## Peroxisomal targeting signal 1 receptor (Pex5) in Rattus norvegicus [Q2M2R8]

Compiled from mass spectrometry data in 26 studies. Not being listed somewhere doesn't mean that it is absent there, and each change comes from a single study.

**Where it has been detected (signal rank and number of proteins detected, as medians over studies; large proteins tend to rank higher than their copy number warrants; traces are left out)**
- bone marrow mesenchymal stromal cells: #2800 of 7300 (1 study)
- cortical neurons: #2400 of 4700 (1 study)
- spinal cord: #2800 of 6200 (3 studies, 1600 to 3200)
- kidney: #3100 of 7300 (3 studies, 3100 to 3400)
- liver: #2300 of 3500 (7 studies, 950 to 2500)
- cerebellum molecular layer: #2700 of 5100 (1 study)
- primitive heart tube: #3300 of 7100 (1 study)
- cerebellar white matter: #2700 of 4900 (1 study)
- heart primordium: #3400 of 7200 (1 study)
- medial prefrontal cortex: #2900 of 4500 (1 study)
- kidney tubules: #3400 of 5900 (1 study)
- INS-1 cells: #3200 of 5000 (1 study)
- hippocampus: #4500 of 8500 (2 studies, 3700 to 5200)
- glomerulus: #3800 of 6200 (1 study)
- NR8383 cells: #3800 of 6000 (1 study)
- neurointermediate lobe of pituitary: #4400 of 7800 (1 study)
- heart: #4100 of 6700 (1 study)
- testis: #3800 of 5600 (1 study)
- frontal cortex: #4700 of 6700 (1 study)
- INS-1E cells: #6600 of 10000 (1 study)

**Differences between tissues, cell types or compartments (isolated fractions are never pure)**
- cytoplasm vs total lysate [Rattus norvegicus INS-1E cells]: 2.1-fold higher (n=3)